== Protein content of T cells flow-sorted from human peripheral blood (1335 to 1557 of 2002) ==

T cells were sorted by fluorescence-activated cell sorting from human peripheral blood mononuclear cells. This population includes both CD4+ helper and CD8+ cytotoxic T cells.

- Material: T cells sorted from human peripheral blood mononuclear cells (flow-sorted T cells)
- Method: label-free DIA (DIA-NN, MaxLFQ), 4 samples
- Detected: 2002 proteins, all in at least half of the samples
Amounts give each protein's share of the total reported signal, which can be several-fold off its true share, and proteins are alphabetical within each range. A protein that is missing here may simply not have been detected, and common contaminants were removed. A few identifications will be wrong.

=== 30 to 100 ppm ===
- ACADSB (Short/branched chain specific acyl-CoA dehydrogenase, mitochondrial)
- ACOT13 (Acyl-coenzyme A thioesterase 13)
- ACTBL2 (Beta-actin-like protein 2)
- AGO1 (Protein argonaute-1)
- AGO2 (Protein argonaute-2)
- AKAP13 (A-kinase anchor protein 13)
- AKAP8 (A-kinase anchor protein 8)
- ALDH5A1 (Succinate-semialdehyde dehydrogenase, mitochondrial)
- ALDH6A1 (Methylmalonate-semialdehyde/malonate-semialdehyde dehydrogenase [acylating], mitochondrial)
- AP2S1 (AP-2 complex subunit sigma)
- AP3S1 (AP-3 complex subunit sigma-1)
- APOBR (Apolipoprotein B receptor)
- APOOL (MICOS complex subunit MIC27)
- ARF6 (ADP-ribosylation factor 6)
- ARHGAP9 (Rho GTPase-activating protein 9)
- ARHGEF18 (Rho guanine nucleotide exchange factor 18)
- ARRB2 (Beta-arrestin-2)
- ATM (Serine-protein kinase ATM)
- ATP2B4 (Plasma membrane calcium-transporting ATPase 4)
- ATP5ME (ATP synthase F(0) complex subunit e, mitochondrial)
- ATXN2L (Ataxin-2-like protein)
- BASP1 (Brain acid soluble protein 1)
- BAX (Apoptosis regulator BAX)
- BROX (BRO1 domain-containing protein BROX)
- BSG (Basigin)
- C11orf68 (UPF0696 protein C11orf68)
- CALU (Calumenin)
- CAMK2G (Calcium/calmodulin-dependent protein kinase type II subunit gamma)
- CD14 (Monocyte differentiation antigen CD14)
- CD2 (T-cell surface antigen CD2)
- CD53 (Leukocyte surface antigen CD53)
- CDK6 (Cyclin-dependent kinase 6)
- CGGBP1 (CGG triplet repeat-binding protein 1)
- CKAP4 (Cytoskeleton-associated protein 4)
- CLNS1A (Methylosome subunit pICln)
- CLPP (ATP-dependent Clp protease proteolytic subunit, mitochondrial)
- CNK3/IPCEF1/IPCEF1 (CNK3/IPCEF1 fusion protein)
- CNOT1 (CCR4-NOT transcription complex subunit 1)
- COASY (Bifunctional coenzyme A synthase)
- COPB1 (Coatomer subunit beta)
- CPPED1 (Serine/threonine-protein phosphatase CPPED1)
- CRKL (Crk-like protein)
- CRYL1 (Lambda-crystallin homolog)
- CSTF2 (Cleavage stimulation factor subunit 2)
- CSTF3 (Cleavage stimulation factor subunit 3)
- CTPS1 (CTP synthase 1)
- CTSA (Lysosomal protective protein)
- CTSH (Pro-cathepsin H)
- CUL3 (Cullin-3)
- CUL4B (Cullin-4B)
- CYB5R1 (NADH-cytochrome b5 reductase 1)
- CYTH1 (Cytohesin-1)
- CZIB (CXXC motif containing zinc binding protein)
- DDAH2 (Putative hydrolase DDAH2)
- DENND1C (DENN domain-containing protein 1C)
- DMAP1 (DNA methyltransferase 1-associated protein 1)
- DNAJB11 (DnaJ homolog subfamily B member 11)
- DOCK11 (Dedicator of cytokinesis protein 11)
- DR1 (Protein Dr1)
- DTD1 (D-aminoacyl-tRNA deacylase 1)
- DYNLL2 (Dynein light chain 2, cytoplasmic)
- EEFSEC (Selenocysteine-specific elongation factor)
- EEIG1 (Early estrogen-induced gene 1 protein)
- EIF3M (Eukaryotic translation initiation factor 3 subunit M)
- EIF4E (Eukaryotic translation initiation factor 4E)
- EML3 (Echinoderm microtubule-associated protein-like 3)
- EPPK1 (Epiplakin)
- ERAP2 (Endoplasmic reticulum aminopeptidase 2)
- ETF1 (Eukaryotic peptide chain release factor subunit 1)
- EVI2B (Protein EVI2B)
- FAU (Ubiquitin-like FUBI-ribosomal protein eS30 fusion protein)
- FEN1 (Flap endonuclease 1)
- FGD3 (FYVE, RhoGEF and PH domain-containing protein 3)
- FLYWCH2 (FLYWCH family member 2)
- FNTA (Protein farnesyltransferase/geranylgeranyltransferase type-1 subunit alpha)
- FOXK1 (Forkhead box protein K1)
- FRG1 (Protein FRG1)
- FXR1 (RNA-binding protein FXR1)
- GAA (Lysosomal alpha-glucosidase)
- GALK1 (Galactokinase)
- GART (Trifunctional purine biosynthetic protein adenosine-3)
- GCA (Grancalcin)
- GCN1 (Stalled ribosome sensor GCN1)
- GDPD3 (Lysophospholipase D GDPD3)
- GHITM (Growth hormone-inducible transmembrane protein)
- GIT2 (ARF GTPase-activating protein GIT2)
- GLG1 (Golgi apparatus protein 1)
- GMPPA (Mannose-1-phosphate guanylyltransferase regulatory subunit alpha)
- GORASP2 (Golgi reassembly-stacking protein 2)
- HDHD5 (Haloacid dehalogenase-like hydrolase domain-containing 5)
- HIKESHI (Protein Hikeshi)
- HSD17B8 ((3R)-3-hydroxyacyl-CoA dehydrogenase)
- HTATIP2 (Protein HTATIP2)
- HTATSF1 (17S U2 SnRNP complex component HTATSF1)
- HUWE1 (E3 ubiquitin-protein ligase HUWE1)
- HVCN1 (Voltage-gated hydrogen channel 1)
- IARS1 (Isoleucine--tRNA ligase, cytoplasmic)
- IDH3B (Isocitrate dehydrogenase [NAD] subunit beta, mitochondrial)
- IGBP1 (Immunoglobulin-binding protein 1)
- ISOC1 (Isochorismatase domain-containing protein 1)
- IVD (Isovaleryl-CoA dehydrogenase, mitochondrial)
- KTN1 (Kinectin)
- KYAT3 (Kynurenine--oxoglutarate transaminase 3)
- LAMTOR1 (Ragulator complex protein LAMTOR1)
- LARP1 (La-related protein 1)
- LGALS9 (Galectin-9)
- LNPEP (Leucyl-cystinyl aminopeptidase)
- LRBA (Lipopolysaccharide-responsive and beige-like anchor protein)
- LSS (Lanosterol synthase)
- LYN (Tyrosine-protein kinase Lyn)
- MAP2K2 (Dual specificity mitogen-activated protein kinase kinase 2)
- MAP2K3 (Dual specificity mitogen-activated protein kinase kinase 3)
- MAPRE2 (Microtubule-associated protein RP/EB family member 2)
- MAT2B (Methionine adenosyltransferase 2 subunit beta)
- MOGS (Mannosyl-oligosaccharide glucosidase)
- MUCL1 (Mucin-like protein 1)
- MYH13 (Myosin-13)
- MYH2 (Myosin-2)
- MYO5A (Unconventional myosin-Va)
- NCBP3 (Nuclear cap-binding protein subunit 3)
- NDUFA9 (NADH dehydrogenase [ubiquinone] 1 alpha subcomplex subunit 9, mitochondrial)
- NDUFB10 (NADH dehydrogenase [ubiquinone] 1 beta subcomplex subunit 10)
- NEK9 (Serine/threonine-protein kinase Nek9)
- NELFA (Negative elongation factor A)
- NIBAN1 (Protein Niban 1)
- NIT1 (Deaminated glutathione amidase)
- NMT1 (Glycylpeptide N-tetradecanoyltransferase 1)
- NUP107 (Nuclear pore complex protein Nup107)
- NUP98 (Nuclear pore complex protein Nup98-Nup96)
- OAS2 (2'-5'-oligoadenylate synthase 2)
- OSBPL8 (Oxysterol-binding protein-related protein 8)
- OTUD4 (OTU domain-containing protein 4)
- PDCD6 (Programmed cell death protein 6)
- PDS5A (Sister chromatid cohesion protein PDS5 homolog A)
- PDXK (Pyridoxal kinase)
- PGP (Glycerol-3-phosphate phosphatase)
- PGRMC2 (Membrane-associated progesterone receptor component 2)
- PICALM (Phosphatidylinositol-binding clathrin assembly protein)
- PLCG1 (1-phosphatidylinositol 4,5-bisphosphate phosphodiesterase gamma-1)
- PMM2 (Phosphomannomutase 2)
- POLDIP3 (Polymerase delta-interacting protein 3)
- POLR2A (DNA-directed RNA polymerase II subunit RPB1)
- POLR2H (DNA-directed RNA polymerases I, II, and III subunit RPABC3)
- PPM1A (Protein phosphatase 1A)
- PPP1CC (Serine/threonine-protein phosphatase PP1-gamma catalytic subunit)
- PPP1R12A (Protein phosphatase 1 regulatory subunit 12A)
- PPP1R7 (Protein phosphatase 1 regulatory subunit 7)
- PRDX4 (Peroxiredoxin-4)
- PRMT1 (Protein arginine N-methyltransferase 1)
- PRPF3 (U4/U6 small nuclear ribonucleoprotein Prp3)
- PRPF31 (U4/U6 small nuclear ribonucleoprotein Prp31)
- PRPF40A (Pre-mRNA-processing factor 40 homolog A)
- PSMD5 (26S proteasome non-ATPase regulatory subunit 5)
- PTK2B (Protein-tyrosine kinase 2-beta)
- PTPRE (Receptor-type tyrosine-protein phosphatase epsilon)
- PURA (Transcriptional activator protein Pur-alpha)
- RAB1A (Ras-related protein Rab-1A)
- RAE1 (mRNA export factor RAE1)
- RALB (Ras-related protein Ral-B)
- RANBP3 (Ran-binding protein 3)
- RBM22 (Pre-mRNA-splicing factor RBM22)
- RCC1 (Regulator of chromosome condensation)
- REXO2 (Oligoribonuclease, mitochondrial)
- RFC2 (Replication factor C subunit 2)
- ROCK1 (Rho-associated protein kinase 1)
- SAFB2 (Scaffold attachment factor B2)
- SAMD9 (Sterile alpha motif domain-containing protein 9)
- SAMM50 (Sorting and assembly machinery component 50 homolog)
- SARS2 (Serine--tRNA ligase, mitochondrial)
- SEC23B (Protein transport protein Sec23B)
- SEC31A (Protein transport protein Sec31A)
- SELL (L-selectin)
- SERPINB5 (Serpin B5)
- SF3A2 (Splicing factor 3A subunit 2)
- SLAIN2 (SLAIN motif-containing protein 2)
- SLC2A3 (Solute carrier family 2, facilitated glucose transporter member 3)
- SLK (STE20-like serine/threonine-protein kinase)
- SMARCA2 (SWI/SNF-related matrix-associated actin-dependent regulator of chromatin subfamily A member 2)
- SMARCE1 (SWI/SNF-related matrix-associated actin-dependent regulator of chromatin subfamily E member 1)
- SNRPD1 (Small nuclear ribonucleoprotein Sm D1)
- SORD (Sorbitol dehydrogenase)
- SP100 (Nuclear autoantigen Sp-100)
- SPCS2 (Signal peptidase complex subunit 2)
- SRP68 (Signal recognition particle subunit SRP68)
- SRSF11 (Serine/arginine-rich splicing factor 11)
- SRSF5 (Serine/arginine-rich splicing factor 5)
- SRSF9 (Serine/arginine-rich splicing factor 9)
- SSRP1 (FACT complex subunit SSRP1)
- STAT3 (Signal transducer and activator of transcription 3)
- STIM1 (Stromal interaction molecule 1)
- STMN1 (Stathmin)
- STRN (Striatin)
- SUPT6H (Transcription elongation factor SPT6)
- SYPL1 (Synaptophysin-like protein 1)
- SYTL1 (Synaptotagmin-like protein 1)
- TBCA (Tubulin-specific chaperone A)
- TBL1XR1 (F-box-like/WD repeat-containing protein TBL1XR1)
- TECR (Very-long-chain enoyl-CoA reductase)
- TERF2IP (Telomeric repeat-binding factor 2-interacting protein 1)
- THEMIS (Protein THEMIS)
- TIPRL (TIP41-like protein)
- TMCO1 (Calcium load-activated calcium channel)
- TNFAIP8 (Tumor necrosis factor alpha-induced protein 8)
- TPT1 (Translationally-controlled tumor protein)
- TRIM21 (E3 ubiquitin-protein ligase TRIM21)
- TRIM25 (E3 ubiquitin/ISG15 ligase TRIM25)
- TRNT1 (CCA tRNA nucleotidyltransferase 1, mitochondrial)
- TXNDC12 (Thioredoxin domain-containing protein 12)
- TXNDC17 (Thioredoxin domain-containing protein 17)
- UBE2K (Ubiquitin-conjugating enzyme E2 K)
- USO1 (General vesicular transport factor p115)
- VAV1 (Proto-oncogene vav)
- VPS16 (Vacuolar protein sorting-associated protein 16 homolog)
- VPS35 (Vacuolar protein sorting-associated protein 35)
- WDR37 (WD repeat-containing protein 37)
- WDR44 (WD repeat-containing protein 44)
- WDR5 (WD repeat-containing protein 5)
- WDR77 (Methylosome protein WDR77)
- WDR91 (WD repeat-containing protein 91)
- XPNPEP1 (Xaa-Pro aminopeptidase 1)
- YBX3 (Y-box-binding protein 3)
- YLPM1 (YLP motif-containing protein 1)
- ZCCHC8 (Zinc finger CCHC domain-containing protein 8)